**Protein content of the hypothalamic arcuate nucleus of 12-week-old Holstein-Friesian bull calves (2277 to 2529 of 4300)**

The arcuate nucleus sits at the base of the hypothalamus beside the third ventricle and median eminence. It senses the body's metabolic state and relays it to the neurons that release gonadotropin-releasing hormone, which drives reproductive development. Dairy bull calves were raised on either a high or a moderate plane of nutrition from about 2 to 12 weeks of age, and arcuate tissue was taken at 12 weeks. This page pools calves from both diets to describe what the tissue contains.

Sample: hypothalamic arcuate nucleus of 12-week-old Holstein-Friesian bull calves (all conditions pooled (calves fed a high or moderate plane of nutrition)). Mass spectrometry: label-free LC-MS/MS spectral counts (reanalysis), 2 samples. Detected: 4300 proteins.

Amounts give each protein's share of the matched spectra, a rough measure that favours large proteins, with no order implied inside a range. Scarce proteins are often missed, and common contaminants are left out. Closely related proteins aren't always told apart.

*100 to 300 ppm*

| gene | name |
| --- | --- |
| A0A3Q1LT19 | Ig-like domain-containing protein |
| AAMDC | Mth938 domain-containing protein |
| ABCE1 | ATP-binding cassette sub-family E member 1 |
| ABHD14B | Putative protein-lysine deacylase ABHD14B |
| ACAD8 | Isobutyryl-CoA dehydrogenase, mitochondrial |
| ADI1 | Acireductone dioxygenase |
| ADPGK | ADP-dependent glucokinase |
| AGRP | Agouti-related protein |
| AIP | AH receptor-interacting protein |
| Ak5 | Adenylate kinase isoenzyme 5 |
| AMPD3 | AMP deaminase |
| AP3M2 | AP-3 complex subunit mu-2 |
| APOC3 | Apolipoprotein C-III |
| ARFGAP2 | ADP-ribosylation factor GTPase-activating protein 2 |
| ARHGAP26 | Rho GTPase-activating protein 26 |
| ARL6 | ADP-ribosylation factor-like protein 6 |
| ARMH3 | Armadillo like helical domain containing 3 |
| ARPP19 | cAMP-regulated phosphoprotein 19 |
| ARSA | Arylsulfatase A |
| AS3MT | Arsenite methyltransferase |
| AVEN | Apoptosis and caspase activation inhibitor |
| B2M | Beta-2-microglobulin |
| BRD4 | Bromodomain-containing protein 2 |
| BSCL2 | Seipin |
| C2CD5 | C2 calcium dependent domain containing 5 |
| CACNB1 | Voltage-dependent L-type calcium channel subunit beta-1 |
| CAMK1D | calcium/calmodulin-dependent protein kinase |
| CAND2 | Cullin associated and neddylation dissociated 2 (putative) |
| CBS | Cystathionine beta-synthase |
| CC2D1B | Coiled-coil and C2 domain-containing protein 1B |
| CCDC47 | PAT complex subunit CCDC47 |
| CDC42BPA | Serine/threonine-protein kinase MRCK alpha |
| CDC42EP4 | CDC42 effector protein 4 |
| CDS2 | Phosphatidate cytidylyltransferase 2 |
| CDV3 | CDV3 homolog |
| CHMP5 | Charged multivesicular body protein 5 |
| CHP1 | Calcineurin B homologous protein 1 |
| CLEC3B | Tetranectin |
| COL15A1 | Collagen type XV alpha 1 chain |
| CORO1B | Coronin |
| COX7A1 | Cytochrome c oxidase subunit 7A1, mitochondrial |
| COX7A2L | Cytochrome c oxidase subunit 7A2-like, mitochondrial |
| CPNE7 | Copine-7 |
| CRIP2 | Cysteine-rich protein 2 |
| CSTF2T | CSTF2 protein |
| CSTF3 | Cleavage stimulation factor subunit 3 |
| CUL4A | Cullin 4A |
| CYGB | Cytoglobin |
| DCPS | m7GpppX diphosphatase |
| DDX46 | Probable ATP-dependent RNA helicase DDX46 |
| DHX36 | ATP-dependent DNA/RNA helicase DHX36 |
| DNM3 | Dynamin-3 |
| EFR3B | Protein EFR3 homolog B |
| EIF3H | Eukaryotic translation initiation factor 3 subunit H |
| EIF6 | Eukaryotic translation initiation factor 6 |
| EMC2 | ER membrane protein complex subunit 2 |
| EML1 | EMAP like 1 |
| ENOSF1 | Mitochondrial enolase superfamily member 1 |
| ERI3 | ERI1 exoribonuclease 3 |
| ERMP1 | Endoplasmic reticulum metallopeptidase 1 |
| FAM120B | Constitutive coactivator of peroxisome proliferator-activated receptor gamma |
| FDPS | Farnesyl pyrophosphate synthase |
| FDXR | NADPH:adrenodoxin oxidoreductase, mitochondrial |
| FGF2 | Fibroblast growth factor 2 |
| FKBP10 | Peptidyl-prolyl cis-trans isomerase FKBP10 |
| FMR1 | Fragile X messenger ribonucleoprotein 1 |
| FNDC3A | Fibronectin type-III domain-containing protein 3A |
| fut13 | GDP-fucose protein O-fucosyltransferase 2 |
| GAD1 | Glutamate decarboxylase 1 |
| GALM | Galactose mutarotase |
| GCSH | Glycine cleavage system H protein, mitochondrial |
| GDAP1L1 | Ganglioside-induced differentiation-associated protein 1-like 1 |
| GHDC | GH3 domain containing |
| GLB1 | Beta-galactosidase |
| GMPPA | GDP-mannose pyrophosphorylase A |
| GNAI3 | Guanine nucleotide binding protein (G protein), alpha inhibiting activity polypeptide 3 |
| GPT2 | alanine transaminase |
| GSTA4 | Glutathione S-transferase A4 |
| HDHD3 | Haloacid dehalogenase-like hydrolase domain-containing protein 3 |
| HEXA | Beta-hexosaminidase subunit alpha |
| HEXIM1 | Protein HEXIM1 |
| HMGB2 | High mobility group protein B2 |
| HS1BP3 | HCLS1-binding protein 3 |
| HSBP1 | Heat shock factor-binding protein 1 |
| HSD17B11 | Estradiol 17-beta-dehydrogenase 11 |
| IGK | IGK protein |
| INPP5F | Inositol polyphosphate-5-phosphatase F |
| IPO9 | Importin 9 |
| ISG15 | Ubiquitin-like protein ISG15 |
| IST1 | IST1 homolog |
| KANK2 | KN motif and ankyrin repeat domain-containing protein 2 |
| KATNAL1 | Multifunctional fusion protein |
| KIF3A | Kinesin-like protein |
| LACTB2 | Endoribonuclease LACTB2 |
| LCMT1 | Leucine carboxyl methyltransferase 1 |
| LOC515358 | PUA domain-containing protein |
| LRRC40 | Leucine-rich repeat-containing protein 40 |
| LSM8 | U6 snRNA-associated Sm-like protein LSm8 |
| MAN2A2 | Alpha-mannosidase |
| MAPK10 | Stress-activated protein kinase JNK |
| METAP2 | Methionine aminopeptidase 2 |
| METTL26 | Methyltransferase-like 26 |
| MFGE8 | Lactadherin |
| MINDY1 | Ubiquitin carboxyl-terminal hydrolase MINDY-1 |
| MMAB | Corrinoid adenosyltransferase MMAB |
| MON2 | Protein MON2 homolog |
| MPP3 | MAGUK p55 subfamily member 3 |
| MRPL11 | Large ribosomal subunit protein uL11m |
| MSH2 | DNA mismatch repair protein Msh2 |
| MTOR | Serine/threonine-protein kinase mTOR |
| NADSYN1 | Glutamine-dependent NAD(+) synthetase |
| NAMPT | Nicotinamide phosphoribosyltransferase |
| NAP1L1 | Nucleosome assembly protein 1-like 1 |
| NDUFB6 | NADH dehydrogenase [ubiquinone] 1 beta subcomplex subunit 6 |
| NDUFS8 | NADH dehydrogenase [ubiquinone] iron-sulfur protein 8, mitochondrial |
| NECAP1 | Adaptin ear-binding coat-associated protein 1 |
| NIPSNAP3A | Nipsnap homolog 3A (C. elegans) |
| NUP50 | Nuclear pore complex protein Nup50 |
| OSTF1 | Osteoclast-stimulating factor 1 |
| PCYT2 | Ethanolamine-phosphate cytidylyltransferase |
| PDCD6 | Programmed cell death protein 6 |
| PDLIM7 | PDZ and LIM domain protein 7 |
| PECR | Peroxisomal trans-2-enoyl-CoA reductase |
| PFDN2 | Prefoldin subunit 2 |
| PFDN5 | Prefoldin subunit 5 |
| PHF24 | PHD finger protein 24 |
| PIGS | GPI-anchor transamidase component PIGS |
| PIP4K2C | Phosphatidylinositol 5-phosphate 4-kinase type-2 gamma |
| PRDX4 | Peroxiredoxin-4 |
| PRKCG | Protein kinase C gamma type |
| PRORSD1 | Prolyl-tRNA synthetase associated domain-containing protein 1 |
| PRRC2C | Proline rich coiled-coil 2C |
| PTPN6 | Tyrosine-protein phosphatase non-receptor type |
| PTPRD | Receptor-type tyrosine-protein phosphatase delta |
| PVALB | Parvalbumin alpha |
| PXN | Paxillin |
| RALGAPA1 | Ral GTPase activating protein catalytic subunit alpha 1 |
| RASAL1 | RAS protein activator like 1 |
| RBBP9 | Serine hydrolase RBBP9 |
| RBM8A | RNA-binding protein 8A |
| RPL21 | Large ribosomal subunit protein eL21 |
| RPS27 | Small ribosomal subunit protein eS27 |
| RPS5 | Small ribosomal subunit protein uS7 |
| RRAS2 | RAS related 2 |
| RRM1 | Ribonucleoside-diphosphate reductase |
| RTL1 | Retrotransposon-like protein 1 |
| SAR1A | Small COPII coat GTPase SAR1A |
| SCPEP1 | Carboxypeptidase |
| SERPINF2 | Alpha-2-antiplasmin |
| SGSM2 | Small G protein signaling modulator 2 |
| SLC17A6 | Vesicular glutamate transporter 2 |
| SLC9A1 | Sodium/hydrogen exchanger 1 |
| SLC9A6 | Sodium/hydrogen exchanger |
| SMS | Spermine synthase |
| SNRPD2 | Small nuclear ribonucleoprotein Sm D2 |
| SNX12 | Sorting nexin 12 |
| SOS1 | SOS Ras/Rac guanine nucleotide exchange factor 1 |
| SPOCK2 | Testican-2 |
| SRSF7 | Serine/arginine-rich splicing factor 7 |
| SSBP1 | Single-stranded DNA-binding protein, mitochondrial |
| STT3B | Dolichyl-diphosphooligosaccharide--protein glycosyltransferase subunit STT3B |
| SUB1 | Activated RNA polymerase II transcriptional coactivator p15 |
| SUMO2 | Small ubiquitin-related modifier 2 |
| SYNGR3 | Synaptogyrin-3 |
| TBCK | TBC domain-containing protein kinase-like protein |
| TCP11L1 | T-complex 11 like 1 |
| TMX1 | Thioredoxin-related transmembrane protein 1 |
| TRIP11 | Thyroid hormone receptor interactor 11 |
| TUBA1C | Tubulin alpha-1C chain |
| TUBB2B | Tubulin beta-2B chain |
| UBA3 | NEDD8-activating enzyme E1 catalytic subunit |
| UBE4A | Ubiquitin conjugation factor E4 A |
| UBQLN1 | Retina ubiquilin |
| UFC1 | Ubiquitin-fold modifier-conjugating enzyme 1 |
| UNC45A | Protein unc-45 homolog A |
| UPF2 | Regulator of nonsense transcripts 2 |
| USP10 | Ubiquitin carboxyl-terminal hydrolase 10 |
| VAMP1 | Vesicle-associated membrane protein 1 |
| VAMP7 | Vesicle-associated membrane protein 7 |
| VASP | Vasodilator-stimulated phosphoprotein |
| VPS52 | Vacuolar protein sorting-associated protein 52 homolog |
| VPS53 | Vacuolar protein sorting-associated protein 53 homolog |
| VTN | Vitronectin |
| WASF2 | Actin-binding protein WASF2 |
| WASL | Actin nucleation-promoting factor WASL |
| ZMPSTE24 | CAAX prenyl protease |

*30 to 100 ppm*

| gene | protein |
| --- | --- |
| APOH | Beta-2-glycoprotein 1 |
| APRT | Adenine phosphoribosyltransferase |
| ATRX | Transcriptional regulator ATRX |
| BACC1 | BPTF-associated chromatin complex component 1 |
| BAX | Apoptosis regulator BAX |
| BAZ1B | Tyrosine-protein kinase BAZ1B |
| BTF3L4 | Transcription factor BTF3 homolog 4 |
| CD82 | CD82 antigen |
| CD99 | CD99 molecule |
| CHCHD3 | MICOS complex subunit MIC19 |
| CHMP1A | Charged multivesicular body protein 1A |
| CHMP2A | Charged multivesicular body protein 2A |
| DTD1 | D-aminoacyl-tRNA deacylase 1 |
| DTYMK | dTMP kinase |
| ECHDC1 | Ethylmalonyl-CoA decarboxylase |
| ENTPD3 | apyrase |
| ERC2 | ELKS/RAB6-interacting/CAST family member 2 |
| FBLN5 | Fibulin-5 |
| FUBP3 | FUBP3 protein |
| GMDS | GDP-mannose 4,6 dehydratase |
| GNG10 | Guanine nucleotide-binding protein subunit gamma |
| HSPB8 | Heat shock protein beta-8 |
| HTRA1 | Serine protease HTRA1 |
| IMPDH1 | Inosine-5'-monophosphate dehydrogenase 1 |
| ITIH1 | Inter-alpha-trypsin inhibitor heavy chain H1 |
| KCTD4 | BTB/POZ domain-containing protein KCTD4 |
| Lyn | Tyrosine-protein kinase |
| MAP2K2 | Dual specificity mitogen-activated protein kinase kinase 2 |
| MOB1B | MOB kinase activator 1B |
| MT-ND2 | NADH-ubiquinone oxidoreductase chain 2 |
| MYDGF | Myeloid-derived growth factor |
| NCK1 | Cytoplasmic protein |
| NUP210 | Nucleoporin 210 |
| NUP54 | 54 kDa nucleoporin |
| PBRM1 | Protein polybromo-1 |
| PDLIM3 | PDZ and LIM domain protein 3 |
| PPP1CC | Serine/threonine-protein phosphatase PP1-gamma catalytic subunit |
| RAB2B | RAB2B, member RAS onco family |
| RAB35 | Ras-related protein Rab-35 |
| RBM17 | Splicing factor 45 |
| RBM25 | RNA-binding protein 25 |
| RBM45 | RNA-binding protein 45 |
| RHEB | GTP-binding protein Rheb |
| RPL8 | Large ribosomal subunit protein uL2 |
| RPS14 | Small ribosomal subunit protein uS11 |
| RPS6 | Small ribosomal subunit protein eS6 |
| RTCA | RNA 3'-terminal phosphate cyclase |
| S100A1 | Protein S100-A1 |
| SCLY | Selenocysteine lyase |
| SELENOH | Selenoprotein H |
| SLTM | SAFB-like transcription modulator |
| SMARCD3 | SWI/SNF related, matrix associated, actin dependent regulator of chromatin, subfamily d, member 3 |
| SORBS3 | Vinexin |
| SRSF3 | Serine/arginine-rich splicing factor 3 |
| SRSF4 | Serine and arginine rich splicing factor 4 |
| STRN | Striatin |
| STX2 | Syntaxin 2 |
| SULT4A1 | Sulfotransferase |
| THUMPD1 | THUMP domain-containing protein 1 |
| TMOD1 | Tropomodulin-1 |
| TNPO3 | Transportin-3 |
| TRAPPC3 | Trafficking protein particle complex subunit 3 |
| UACA | Uveal autoantigen with coiled-coil domains and ankyrin repeats protein |
| UBR1 | E3 ubiquitin-protein ligase |
| USP48 | Ubiquitin carboxyl-terminal hydrolase 48 |
| YAP1 | Transcriptional coactivator YAP1 |
| ZFR | Zinc finger RNA-binding protein |